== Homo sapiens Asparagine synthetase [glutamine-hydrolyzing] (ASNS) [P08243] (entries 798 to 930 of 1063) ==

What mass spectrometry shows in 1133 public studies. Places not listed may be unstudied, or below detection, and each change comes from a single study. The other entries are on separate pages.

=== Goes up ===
  H9 human embryonic stem cells differentiating into induced neurons by NGN2 induction; day 1 vs day 0 of neuronal differentiation: 1.6-fold (n=2)
  human induced pluripotent stem cells 201B7 vs human dermal fibroblasts HDF1388 in culture; iPSC 201B7 vs parental dermal fibroblasts: 4.1-fold (n=3)
  laser-microdissected inner epidermis (excluding stratum corneum) of human skin biopsies; lesional vs non-lesional skin of psoriasis patients: 1.7-fold (n=8)
  laser-microdissected inner epidermis (excluding stratum corneum) of human skin biopsies; lesional psoriasis skin vs healthy control skin: 2.1-fold (n=8)
  human JMSU1 bladder cancer cells; erdafitinib-resistant vs parental: 1.5-fold (n=3)
  human K029A melanoma cells; chronic BRAF-inhibitor resistant vs parental, both DMSO-treated: 1.7-fold (n=3)
  human K029A melanoma cells; pitavastatin plus GGPP vs pitavastatin alone, in BRAF-inhibitor resistant cells: 1.3-fold (n=3)
  lysosomes isolated by Lyso-IP from human K562 CRISPRi cells (total lysosomal extract); ATP6V1E1 knockdown vs non-targeting control: 1.6-fold (n=3)
  human K562 chronic myeloid leukemia cells and their imatinib-resistant derivative ImR; imatinib-resistant ImR vs parental K562, both drug-free: 1.5-fold (n=4)
  human KASUMI-2 acute lymphoblastic leukemia cells; triciribine (24 h) vs DMSO (24 h): 1.5-fold (n=4)
  immortalized human KM155C25 skeletal muscle satellite cells; differentiation day 4 (96 h) vs proliferating myoblasts (day -1): 1.3-fold (n=3)
  lung tissue of non-small cell lung cancer patients; lung tumor vs normal tumor-adjacent tissue: 2.8-fold (n=25)
  cultured human lung microvascular endothelial cells; TNF (24 h) vs untreated: 2.1-fold (n=3)
  early-stage non-small cell lung cancer tumours; large cell carcinoma vs adenocarcinoma: 1.4-fold (n=22)
  early-stage non-small cell lung cancer tumours; large cell neuroendocrine carcinoma vs adenocarcinoma: 1.4-fold (n=10)
  human LX-2 hepatic stellate cell line lysates; TGF-β1 vs untreated: 1.9-fold (n=6)
  conditioned medium of human LX-2 hepatic stellate cell line; TGF-β1 vs untreated: 1.6-fold (n=4)
  IL-2 expanded human MAIT cells isolated from blood and cultured; stimulation (anti-CD3/CD28, IL-12, IL-18, 18 h) vs IL-2 only: 1.6-fold (n=4)
  human MCF-7 breast cancer cells; FGF2 (24 h) vs control: 1.7-fold (n=3)
  human MCF-7 breast cancer cells; FGF4 (24 h) vs control: 2.3-fold (n=3)
  human MCF-7 breast cancer cells; Melbourne Medium vs conventional DMEM, both in 2D culture: 1.8-fold (n=4)
  human MCF7 breast cancer cells; long-term estrogen-deprived (LTED) vs parental, both serum-starved and unstimulated: 4-fold (n=3)
  human MCF7 breast cancer cells; long-term estrogen-deprived (LTED) cells in their own estrogen-free medium vs parental cells in normal medium: 2.2-fold (n=3)
  human MCF7 breast cancer cells; long-term estrogen deprivation vs parental regular medium: 2.2-fold (n=3)
  human MDA-MB-231 breast cancer cells; Melbourne Medium vs conventional DMEM, both in 2D culture: 1.6-fold (n=4)
  human MDA-MB-231 breast cancer cells; 500 nM HSND80 (24 h) vs DMSO: 3.1-fold (n=4)
  human MDA-MB-231 triple-negative breast cancer cells; TR-57 (150 nM, 48 h) vs DMSO vehicle: 3.4-fold (n=11)
  human MDA-MB-231 breast cancer cells vs human MCF-10A breast epithelial cells; MDA-MB-231 triple-negative breast cancer cells vs non-tumorigenic MCF-10A cells: 1.7-fold (n=9)
  human MDA-MB-435 cells; CPYPP (10 µM, 24 h) vs untreated: 2.5-fold (n=2)
  human MRC-5 lung fibroblast cells; baicalein vs control, both stimulated with TGF-β1: 1.5-fold (n=3)
  primary human myotubes differentiated in culture from skeletal muscle myoblasts in serum-free medium; IGF1 supplementation vs none, day 3 of differentiation: 1.5-fold (n=4)
  primary human myotubes differentiated in culture from skeletal muscle myoblasts in serum-free medium; day 10 vs day 1 of differentiation, without IGF1: 2-fold (n=4)
  primary human myotubes differentiated in culture from skeletal muscle myoblasts in serum-free medium; day 10 vs day 1 of differentiation, with IGF1: 1.7-fold (n=4)
  chromatin-enriched fraction of human H9 naive pluripotent stem cells; DNMT3L knockout vs wild type: 2.4-fold (n=3)
  human OMM2.5 uveal melanoma cells expressing Cas9 with a doxycycline-inducible CDS2 sgRNA; doxycycline-induced CDS2 knockout vs DMSO vehicle: 2-fold (n=3)
  human OVCAR8 ovarian cancer cells; LDN-57444 (10 µM, 48 h) vs DMSO control: quantified only in LDN-57444 (n=4)
  human P12-ICHIKAWA T-cell acute lymphoblastic leukemia cells; triciribine (24 h) vs DMSO (24 h): 1.9-fold (n=4)
  human pancreatic ductal adenocarcinoma cells; JWJ-01-306 (5 days) vs DMSO: 1.5-fold (n=3)
  pancreatic cells differentiated in vitro from human embryonic stem cell line HUES8; day 59 duct-like organoids vs day 13 pancreatic progenitors: 1.8-fold (n=3)
  human PC3 cells; compound T (48 h) vs DMSO: 2.3-fold (n=3)
  human PC-3 prostate cancer cells; β-boswellic acid (50 µM, 48 h) vs untreated: 1.7-fold (n=3)
  human RD embryonal rhabdomyosarcoma cells; STAU1 knockdown vs control: 1.7-fold (n=3)
  human RD-ES Ewing sarcoma cells with doxycycline-inducible EWSR1-FLI1 shRNA; doxycycline-induced EWSR1-FLI1 knockdown vs untreated: 1.9-fold (n=3)
  human induced pluripotent stem cell-derived retinal pigment epithelium monolayers; 48 h after enzymatic dissociation vs undissociated monolayer: 1.8-fold (n=3)
  in vitro differentiated human SGBS adipocytes; 10 µM TBBPA vs DMSO (4 days): 2.1-fold (n=4)
  in vitro differentiated human SGBS adipocytes; 10 µM TBBPA vs DMSO (8 days): 2.3-fold (n=4)
  in vitro differentiated human SGBS adipocytes; 10 µM TCBPA vs DMSO (8 days): 2.1-fold (n=4)
  human SH-SY5Y neuroblastoma cells; differentiation for 10 days vs undifferentiated, wild type: 1.8-fold (n=3)
  human SKBR3 cells; cysteine-free medium vs complete medium (24 h): 2.8-fold (n=4)
  human SKBR3 cells; 10-fold excess cysteine vs complete medium (24 h): 2.8-fold (n=3)
  human SK-MEL-2 melanoma cells; CDS2 knockout vs control sgRNA: 2-fold (n=4)
  human SK-N-BE2 neuroblastoma cells; VZV infection (48 h) vs uninfected: 1.6-fold (n=12)
  human SNU475 hepatocarcinoma cells; PRDX6 knockout vs wild type: 17-fold (n=4)
  human SW1222 colorectal cancer cells; hypoxia vs normoxia, both at pH 7.4: 1.5-fold (n=3)
  human SW620 colorectal adenocarcinoma cells vs human SW480 colorectal adenocarcinoma cells; SW620 vs SW480 cells: 1.5-fold (n=3)
  human SW620 colorectal adenocarcinoma cells; Pladienolide B (1.5 nM, 48 h) vs untreated: 1.6-fold (n=3)
  human U-2 OS osteosarcoma cells; CPSF6 knockdown vs non-silencing control, both at 37 °C: 2.8-fold (n=4)
  human U-2 OS osteosarcoma cells; CPSF6 knockdown vs non-silencing control, both at 32 °C: 1.7-fold (n=4)
  human U-2 OS osteosarcoma cells; CPSF6 knockdown vs non-silencing control, both at 39 °C: 2.2-fold (n=4)
  human U-2 OS osteosarcoma cells; 32 °C vs 37 °C in non-silencing control cells: 2.1-fold (n=4)
  human U2OS cells; Bardoxolone vs DMSO: 1.7-fold (n=4)
  primary human umbilical vein endothelial cells (HUVEC); 0.5 mM glyoxal (48 h) vs untreated: 2.3-fold (n=4)
  primary human umbilical vein endothelial cells (HUVEC); 1 mM glyoxal (48 h) vs untreated: 2-fold (n=4)
  human VL-17A cells (HepG2 derivative overexpressing alcohol dehydrogenase and CYP2E1); 100 mM ethanol for 48 h vs untreated: 2.5-fold (n=5)

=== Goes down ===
  human A375 melanoma cells; auranofin vs untreated control: 1.6-fold (n=3)
  human A375 melanoma cells; gemcitabine (20 nM, 24 h) vs untreated: 1.6-fold (n=3)
  human A549 lung adenocarcinoma cells; bleomycin (60 ug/mL, 72 h) vs DMSO control: 1.7-fold (n=5)
  human A549 lung adenocarcinoma cells; dexamethasone (1 µM, 48 h) vs untreated: 1.8-fold (n=4)
  human A549 lung carcinoma cells; cisplatin vs dimethylformamide vehicle: 1.5-fold (n=5)
  human A673 Ewing sarcoma cells; 3D culture vs 2D adherent culture, control shGFP cells: 1.4-fold (n=3)
  primary human brain astrocytes cultured from healthy cortical tissue; SARS-CoV-2 infection vs mock: 1.4-fold (n=3)
  primary human brain astrocytes cultured from healthy cortical tissue; HIV-1 and SARS-CoV-2 co-infection vs mock: 1.8-fold (n=3)
  chromatin fraction of human BLaER1 cells; 24 h after induction vs uninduced, both DMSO vehicle: 2.3-fold (n=3)
  high-abundance-protein-depleted serum from adult humans; COVID-19 patients vs healthy controls: 2-fold (n=7)
  human bone marrow-derived mesenchymal stromal cells expanded in culture; adipogenic differentiation (14 days) vs undifferentiated: 7.9-fold (n=5)
  primary human brain microvascular endothelial cells expanded in culture; 100 µM paraquat (24 h) vs untreated: 1.8-fold (n=3)
  human C3A hepatocellular carcinoma cells; 3D culture vs 2D culture: 1.7-fold (n=3)
  chronically stimulated human primary CD8+ T cells expanded in culture; TWS119 (7 µmol/L) vs DMSO: 1.6-fold (n=3)
  human cerebral organoids derived from stem cells; day 25 vs day 0 of differentiation: 1.4-fold (n=4)
  human cerebral organoids derived from stem cells; day 70 vs day 0 of differentiation: 1.5-fold (n=4)
  human cerebral organoids derived from stem cells; day 120 vs day 0 of differentiation: 1.9-fold (n=4)
  10-week cortical organoids differentiated from human induced pluripotent stem cells vs human induced pluripotent stem cells (UCLiOO017-A-1 line); cortical organoids (IDMA medium) vs undifferentiated iPSCs: 4.3-fold (n=3)
  10-week cortical organoids differentiated from human induced pluripotent stem cells vs human induced pluripotent stem cells (UCLiOO017-A-1 line); cortical organoids (BrainPhys medium) vs undifferentiated iPSCs: 4.3-fold (n=3)
  human CRL-1620 brain cancer cells; Plasmax vs EMEM culture medium: 2-fold (n=3)
  CT5-3hTERT cancer-associated fibroblast spheroids; everolimus vs DMSO: 3-fold (n=3)
  CT5-3hTERT cancer-associated fibroblast spheroids; omipalisib vs DMSO: 2.2-fold (n=3)
  cultured human cells; STM METTL3 inhibitor vs DMSO: 1.6-fold (n=4)
  human neural stem cells differentiated in culture for 14 days vs human neural stem cells in culture; 14 days of differentiation (PBS) vs undifferentiated: 2.2-fold (n=3)
  adipocytes differentiated in culture from stromal vascular fraction cells of human subcutaneous adipose tissue; rosiglitazone vs solvent control: 3.3-fold (n=7)
  embryoid bodies differentiated from human hi12 iPSCs vs human hi12 induced pluripotent stem cells; embryoid bodies vs iPSCs: 1.5-fold (n=3)
  embryoid bodies differentiated from human H9 embryonic stem cells vs human H9 embryonic stem cells; embryoid body differentiation vs undifferentiated stem cells: 2.7-fold (n=3)
  embryoid bodies differentiated from human HS980 embryonic stem cells vs human HS980 embryonic stem cells; embryoid body differentiation vs undifferentiated stem cells: 1.9-fold (n=3)
  human H9 embryonic stem cells grown on Matrigel after passage on mouse feeder fibroblasts; DAP5 shRNA knockdown vs non-targeting shRNA: 1.9-fold (n=4)
  human EW-22 Ewing sarcoma cells with doxycycline-inducible EWSR1-FLI1 shRNA; doxycycline-induced EWSR1-FLI1 knockdown vs untreated: 2-fold (n=3)
  human EW-7 Ewing sarcoma cells with doxycycline-inducible EWSR1-FLI1 shRNA; doxycycline-induced EWSR1-FLI1 knockdown vs untreated: 1.6-fold (n=3)
  microdissected parenchymal regions of pancreas from pancreatic ductal adenocarcinoma patients; neoplastic parenchyma vs histologically healthy acinar parenchyma: 4.5-fold (n=9)
  human GSC456 glioblastoma stem cells; YRDC knockdown vs control knockdown, both in high threonine medium: 1.4-fold (n=4)
  human H1944 lung adenocarcinoma cells grown after hormone deprivation; hydrocortisone (2.75 µM, 48 h) vs vehicle: 2.9-fold (n=3)
  human HCC827 lung adenocarcinoma cells; gefitinib-resistant HCC827/GR vs parental HCC827: 2.2-fold (n=3)
  human HCT116 colorectal cancer cells; BRG1 knockout after 8 months vs early time point: 1.6-fold (n=2)
  human HCT116 colorectal cancer cells; CSC-enriched spheroids in serum-free 3D culture vs adherent parental cells in serum-containing medium: 5.9-fold (n=3)
  human HEK293 cells; MFN2-FLAG re-expression vs MFN2 knockout: 1.6-fold (n=5)
  human HEK293 cells; AOX expression in COX6B1 knockout vs COX6B1 knockout: 1.8-fold (n=3)
  human HEK293T cells; chronic heat stress 39 °C for 1 day vs 37 °C, wild type: 2.4-fold (n=3)
  human HEK293T cells; chronic heat stress 39 °C for 4 days vs 37 °C, wild type: 8-fold (n=3)
  human HEK293T cells; chronic heat stress 39 °C for 1 day vs 37 °C, Hsp90α knockout: 2.9-fold (n=3)
  human HEK293T cells; chronic heat stress 39 °C for 4 days vs 37 °C, Hsp90α knockout: 4.9-fold (n=3); this study has 2 more such comparisons
  human HEK293T cells; cPDS vs untreated: 1.5-fold (n=5)
  differentiated human HepaRG hepatocyte-like cells; high-dose deoxynivalenol vs DMSO vehicle: quantified only in DMSO control (n=4)
  human induced pluripotent stem cells undergoing hepatogenic differentiation; day 12 of hepatogenic differentiation vs day 0 undifferentiated: 12-fold (n=4)
  human induced pluripotent stem cells undergoing hepatogenic differentiation; day 12 of HC3X differentiation vs day 0 undifferentiated: 15-fold (n=4)
  human HL-60 acute myeloid leukemia cells; venetoclax-azacitidine resistant subline vs parental: 2.5-fold (n=4)
  human HL-60 clone 15 cells; sodium butyrate (0.5 mM, 5 days) vs undifferentiated: 2.7-fold (n=4)
  human HL-60 clone 15 cells; sodium butyrate plus IL-5 (5 days) vs undifferentiated: 2.7-fold (n=4)
  human HMC3 microglial cells; Torin2 (24 h) vs DMSO: 2.1-fold (n=3)
  human hTERT RPE-1 retinal pigment epithelial cells; ionizing radiation-induced senescence vs proliferating cells: 2.8-fold (n=4)
  human imBMEP-A immortalized bone marrow erythroid progenitor cells; day 7 vs day 0 of differentiation: 7.1-fold (n=8)
  proliferative early-passage human IMR90 lung fibroblasts; Inflachromene (5 days) vs untreated: 3.4-fold (n=3)
  induced hepatocytes differentiated from human iPSCs in culture vs human induced pluripotent stem cells; induced hepatocytes vs iPSCs, both control: 6.7-fold (n=5)
  human hiPSC-derived Ngn2-induced neurons vs human hiPSCs; Ngn2-induced neurons (18 days) vs hiPSCs: 3.3-fold (n=2)
  H9 human embryonic stem cells differentiating into induced neurons by NGN2 induction; day 4 vs day 0 of neuronal differentiation: 1.8-fold (n=2)
  H9 human embryonic stem cells differentiating into induced neurons by NGN2 induction; day 6 vs day 0 of neuronal differentiation: 1.9-fold (n=2)
  H9 human embryonic stem cells differentiating into induced neurons by NGN2 induction; day 10 vs day 0 of neuronal differentiation: 1.4-fold (n=2)
  H9 human embryonic stem cells differentiating into induced neurons by NGN2 induction; day 12 vs day 0 of neuronal differentiation: 1.3-fold (n=2)
  day-12 induced neurons derived from human H9 embryonic stem cells; Torin vs untreated, in quintuple ER-phagy receptor knockout: 1.4-fold (n=3)
  human iPSC-derived NGN2-induced glial-free excitatory neurons (igNeurons) differentiated from iPSCs; 9 days of differentiation vs undifferentiated iPSCs: 4.5-fold (n=3)
  human iPSC-derived NGN2-induced glial-free excitatory neurons (igNeurons) differentiated from iPSCs; day 40 neurons vs undifferentiated iPSCs: 7.9-fold (n=3)
  human iPSC-derived cortical neurons; HTT antisense oligonucleotide vs non-targeting control antisense oligonucleotide: 2.4-fold (n=5)
  human induced pluripotent stem cells differentiated into keratinocytes in culture; day 17 of differentiation vs day 0: 2.8-fold (n=5)
  human KOLF2.1J iPSCs differentiated into neurons in culture; day 3 of neuronal differentiation vs undifferentiated iPSCs: 2.5-fold (n=5)
  human KOLF2.1J iPSCs differentiated into neurons in culture; day 7 of neuronal differentiation vs undifferentiated iPSCs: 2.7-fold (n=5)
  human KOLF2.1J iPSCs differentiated into neurons in culture; day 10 of neuronal differentiation vs undifferentiated iPSCs: 1.8-fold (n=5)
  human KOLF2.1J iPSCs differentiated into neurons in culture; day 14 of neuronal differentiation vs undifferentiated iPSCs: 1.9-fold (n=5); this study has 2 more such comparisons